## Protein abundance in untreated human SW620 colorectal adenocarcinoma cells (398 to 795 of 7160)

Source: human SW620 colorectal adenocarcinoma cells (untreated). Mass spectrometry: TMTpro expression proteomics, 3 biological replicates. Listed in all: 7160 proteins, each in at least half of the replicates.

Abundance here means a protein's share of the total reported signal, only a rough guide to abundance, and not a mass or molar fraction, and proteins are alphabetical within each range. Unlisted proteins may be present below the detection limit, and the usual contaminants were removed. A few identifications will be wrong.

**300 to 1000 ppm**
gene	accession
ABCE1	P61221
ACADM	P11310
ACIN1	Q9UKV3
ACLY	P53396
ACOT7	O00154
ACTR2	P61160
ADH5	P11766
ADK	P55263
AHSA1	O95433
AIFM1	O95831
AIMP2	Q13155
AK2	P54819
AKR1A1	P14550
ALDH7A1	P49419
ALDH9A1	P49189
ALYREF	Q86V81
ANP32A	P39687
ANXA1	P04083
ANXA11	P50995
ANXA4	P09525
API5	Q9BZZ5
ARCN1	P48444
ARPC1B	O15143
ARPC2	O15144
ARPC4	P59998
ARPC5	O15511
ATAD3A	Q9NVI7
ATP2A2	P16615
ATP5F1C	P36542
BANF1	O75531
BCAP31	P51572
BSG	P35613
BUB3	O43684
CALD1	Q05682
CAPN1	P07384
CAPZA1	P52907
CAPZB	P47756
CAT	P04040
CBFB	Q13951
CBR1	P16152
CBX5	P45973
CCAR2	Q8N163
CCDC6	Q16204
CDC42	P60953
CDK1	P06493
CDV3	Q9UKY7
CHCHD3	Q9NX63
CHD4	Q14839
CHMP4B	Q9H444
CIAPIN1	Q6FI81
CISD1	Q9NZ45
CKAP5	Q14008
CNBP	P62633
COPA	P53621
COPB1	P53618
COPB2	P35606
COPG1	Q9Y678
COPS2	P61201
CORO1B	Q9BR76
CORO1C	Q9ULV4
COX4I1	P13073
COX6C	P09669
CSNK2A1	P68400
CTNNA1	P35221
CTSC	P53634
CTSD	P07339
CTTN	Q14247
DDX17	Q92841
DDX46	Q7L014
DEK	P35659
DKC1	O60832
DLST	P36957
DNAJA2	O60884
DNAJB1	P25685
DNAJC8	O75937
DNM1L	O00429
DNMT1	P26358
DPP3	Q9NY33
DPYSL3	Q14195
DSTN	P60981
DYNLL1	P63167
ECH1	Q13011
EDC4	Q6P2E9
EDF1	O60869
EEA1	Q15075
EEF1A2	Q05639
EFHD2	Q96C19
EFTUD2	Q15029
EIF2S1	P05198
EIF2S2	P20042
EIF3D	O15371
EIF3F	O00303
EIF3G	O75821
EIF3H	O15372
EIF3J	O75822
EIF3L	Q9Y262
EIF4B	P23588
EIF4G2	P78344
EIF4H	Q15056
EIF5	P55010
EIF5B	O60841
ELAVL1	Q15717
EPCAM	P16422
ERP29	P30040
ERP44	Q9BS26
ESD	P10768
ETFB	P38117
FARSB	Q9NSD9
FKBP1A	P62942
FKBP3	Q00688
FUBP3	Q96I24
FUS	P35637
G3BP1	Q13283
GALNT7	Q86SF2
GLO1	Q04760
GLOD4	Q9HC38
GLRX3	O76003
GLUD1	P00367
GMDS	O60547
GOT1	P17174
GSR	P00390
H2BC26	Q8N257
HADH	Q16836
HADHB	P55084
HARS1	P12081
HAT1	O14929
HDLBP	Q00341
HIVEP1	P15822
HK1	P19367
HK2	P52789
HMGB3	O15347
HNRNPA0	Q13151
HNRNPAB	Q99729
HNRNPF	P52597
HNRNPH3	P31942
HPRT1	P00492
HUWE1	Q7Z6Z7
IDE	P14735
IDH1	O75874
IDH2	P48735
IDH3A	P50213
IQGAP1	P46940
ITPA	Q9BY32
KIF5B	P33176
KTN1	Q86UP2
LAP3	P28838
LGALS3	P17931
LGALS3BP	Q08380
LMO7	Q8WWI1
LUC7L2	Q9Y383
MANF	P55145
MAPRE1	Q15691
MCCC2	Q9HCC0
MCM5	P33992
MSH2	P43246
MTA2	O94776
MTAP	Q13126
MTREX	P42285
MYG1	Q9HB07
MYOF	Q9NZM1
NACA	E9PAV3
NANS	Q9NR45
NAP1L1	P55209
NAP1L4	Q99733
NDUFS1	P28331
NEDD8	Q15843
NHERF1	O14745
NOP2	P46087
NOP56	O00567
NOP58	Q9Y2X3
NPEPPS	P55786
NSFL1C	Q9UNZ2
NSUN2	Q08J23
NUDT21	O43809
NUP93	Q8N1F7
OLA1	Q9NTK5
PAFAH1B1	P43034
PCMT1	P22061
PDCD5	O14737
PDCD6IP	Q8WUM4
PDIA6	Q15084
PDS5A	Q29RF7
PFAS	O15067
PFDN6	O15212
PFKP	Q01813
PHF5A	Q7RTV0
PIN4	Q9Y237
PLIN3	O60664
PNPT1	Q8TCS8
PPID	Q08752
PPIF	P30405
PPM1G	O15355
PPP1CA	P62136
PPP2CB	P62714
PRDX4	Q13162
PRDX5	P30044
PREP	P48147
PRPF6	O94906
PRPS1	P60891
PSMA3	P25788
PSMA5	P28066
PSMA7	O14818
PSMB1	P20618
PSMB7	Q99436
PSMC1	P62191
PSMC4	P43686
PSMC5	P62195
PSMD10	O75832
PSMD12	O00232
PSMD14	O00487
PSMD3	O43242
PSMD6	Q15008
PSME3	P61289
PSPH	P78330
PUF60	Q9UHX1
PYCR1	P32322
PYGL	P06737
RAD23B	P54727
RAE1	P78406
RANBP1	P43487
RANGAP1	P46060
RARS1	P54136
RBM25	P49756
RBM3	P98179
RDX	P35241
RECQL	P46063
RFC2	P35250
RHOA	P61586
RPA1	P27694
RPL15	P61313
RPL29	P47914
RPL30	P62888
RPL35	P42766
RPL35A	P18077
RPL36	Q9Y3U8
RPL36AL	Q969Q0
RPL37	P61927
RPS15	P62841
RPS20	P60866
RPS23	P62266
RPS24	P62847
RPS28	P62857
RPS29	P62273
RPS8	P62241
RTRAF	Q9Y224
RUVBL1	Q9Y265
RUVBL2	Q9Y230
S100A11	P31949
SAE1	Q9UBE0
SAR1A	Q9NR31
SARNP	P82979
SARS1	P49591
SCP2	P22307
SDHA	P31040
SERPINH1	P50454
SF3A1	Q15459
SF3A3	Q12874
SF3B1	O75533
SFN	P31947
SKP1	P63208
SMARCA5	O60264
SMC2	O95347
SMC3	Q9UQE7
SMC4	Q9NTJ3
SNRPB	P14678
SNRPD2	P62316
SNRPD3	P62318
SNRPF	P62306
SRSF7	Q16629
SSBP1	Q04837
ST13	P50502
STAU1	O95793
SUGT1	Q9Y2Z0
TARDBP	Q13148
TCOF1	Q13428
TES	Q9UGI8
THOP1	P52888
THYN1	Q9P016
TIMM44	O43615
TMPO	P42166
TNPO1	Q92973
TNS3	Q68CZ2
TOMM34	Q15785
TOMM40	O96008
TOMM70	O94826
TPD52L2	O43399
TPP2	P29144
TSN	Q15631
TUBB	P07437
TUBB3	Q13509
U2AF2	P26368
UBA2	Q9UBT2
UBAP2L	Q14157
UBE2M	P61081
UBE2N	P61088
UBE2V2	Q15819
UGDH	O60701
UGP2	Q16851
UPF1	Q92900
UQCRB	P14927
UQCRC2	P22695
USP14	P54578
VAPA	Q9P0L0
VAPB	O95292
VDAC3	Q9Y277
VPS35	Q96QK1
WARS1	P23381
XPO1	O14980
XRN2	Q9H0D6
YBX1	P67809
YWHAB	P31946
ZRANB2	O95218

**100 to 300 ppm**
symbol	accession
ABCF2	Q9UG63
ACAA2	P42765
ACTR1A	P61163
ADSS2	P30520
AGPS	O00116
ALDH1B1	P30837
APEH	P13798
ASNS	P08243
ATP6V1B2	P21281
ATXN2L	Q8WWM7
BZW1	Q7L1Q6
CARS1	P49589
CAST	P20810
CDC37	Q16543
CELF1	Q92879
CNP	P09543
COPS3	Q9UNS2
COX5A	P20674
CPSF7	Q8N684
CTPS1	P17812
CYCS	P99999
DBN1	Q16643
DDOST	P39656
DDX18	Q9NVP1
DDX6	P26196
DLAT	P10515
DNAJC7	Q99615
FAM136A	Q96C01
GCN1	Q92616
GFM1	Q96RP9
H1-3	P16402
H2AC21	Q8IUE6
H2AZ2	Q71UI9
H2BC21	Q16778
HDAC2	Q92769
IARS1	P41252
IARS2	Q9NSE4
IVD	P26440
LAD1	O00515
LETM1	O95202
LOC111155749	P0DN76
LONP1	P36776
LRRFIP1	Q32MZ4
LSM2	Q9Y333
LYAR	Q9NX58
MAGED2	Q9UNF1
MARS1	P56192
MYDGF	Q969H8
OXCT1	P55809
PABPC4	Q13310
PAFAH1B3	Q15102
PCNP	Q8WW12
PHF6	Q8IWS0
PHGDH	O43175
PHYHIPL	Q96FC7
PPAT	Q06203
PRMT5	O14744
PRPF40A	O75400
PRRC2C	Q9Y520
PSMA2	P25787
PSMA4	P25789
PSMD4	P55036
RFC4	P35249
RNH1	P13489
RPL27	P61353
SAFB	Q15424
SART1	O43290
SEPTIN2	Q15019
SF1	Q15637
SFXN1	Q9H9B4
SH3BGRL3	Q9H299
SHTN1	A0MZ66
SMAP	O00193
SNRNP70	P08621
SNRPA	P09012
SORD	Q00796
SRP72	O76094
SRP9	P49458
SRSF2	Q01130
SUMO1	P63165
TAF10	Q12962
TAF15	Q92804
THRAP3	Q9Y2W1
UBE2I	P63279
VASP	P50552
VSNL1	P62760